## Homo sapiens cDNA FLJ75174, highly similar to Homo sapiens calmodulin 1 (phosphorylase kinase, delta), mRNA (CALM)

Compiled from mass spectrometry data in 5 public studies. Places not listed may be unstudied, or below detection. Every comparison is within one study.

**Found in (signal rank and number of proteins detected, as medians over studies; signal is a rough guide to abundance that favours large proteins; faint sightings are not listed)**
• GAMG cells [#120 of 6600 (1 study)]
• MDA-MB-435 cells [#1000 of 2000 (1 study)]

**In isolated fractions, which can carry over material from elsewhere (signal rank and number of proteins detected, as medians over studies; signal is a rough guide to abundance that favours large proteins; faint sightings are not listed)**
• MEG-01 cells, secretome [#66 of 2300 (1 study)]
• platelets, secretome [#74 of 1900 (1 study)]
• WI-26 fibroblasts, culture medium [#160 of 2000 (1 study)]
• glioblastoma cells, culture medium [#220 of 2300 (1 study)]